**lbp-5 (Fatty acid-binding protein homolog 5), Caenorhabditis elegans**

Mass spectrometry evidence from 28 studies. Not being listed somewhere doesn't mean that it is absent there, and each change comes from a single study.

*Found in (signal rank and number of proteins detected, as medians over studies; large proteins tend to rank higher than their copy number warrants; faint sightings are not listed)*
- whole body: #720 of 5100 (9 studies, middle half 580 to 900)
- dauer larva: #590 of 3100 (1 study)
- L4 larva: #690 of 3800 (2 studies, 550 to 830)
- larva: #710 of 3300 (1 study)
- adult worm: #570 of 2100 (1 study)
- young adult: #900 of 4900 (3 studies, 580 to 2500)
- whole organism: #840 of 4100 (6 studies, 460 to 1600)
- whole animal: #1100 of 4700 (4 studies, 690 to 1200)
- gonad: #1100 of 2500 (1 study)
- intestine: #1100 of 2100 (1 study)
- gravid adult: #1600 of 3400 (1 study)

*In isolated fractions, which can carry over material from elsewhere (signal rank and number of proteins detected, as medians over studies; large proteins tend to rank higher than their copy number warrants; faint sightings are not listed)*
- whole-animal lysate, soluble fraction: #680 of 4000 (1 study)
- L4 larva, mitochondria: #1700 of 5900 (1 study)

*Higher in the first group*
- daf-2(e1370) vs wild type, both at day 15 of adulthood, in whole adult C. elegans worms: 2.6-fold (n=4)

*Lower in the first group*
- adult day 10 vs adult day 1, in single whole adult Caenorhabditis elegans worms: 2.2-fold (n=10)
- adult day 10 vs adult day 5, in single whole adult Caenorhabditis elegans worms: 2-fold (n=10)
- mobility class C vs mobility class A, in single whole aged Caenorhabditis elegans worms: 1.6-fold (n=10)
- day 15 vs day 1 of adulthood, wild type, in whole adult C. elegans worms: 2.2-fold (n=4)
- adult day 12 vs adult day 2, both control RNAi, in whole adult Caenorhabditis elegans worms fed E. coli HT115: 1.7-fold (n=5)
- 200 µg/mL silica nanoparticles vs water mock control, in whole 4-day-old adult Caenorhabditis elegans EG1285 unc-47p::GFP GABAergic reporter worms: 1.9-fold (n=6)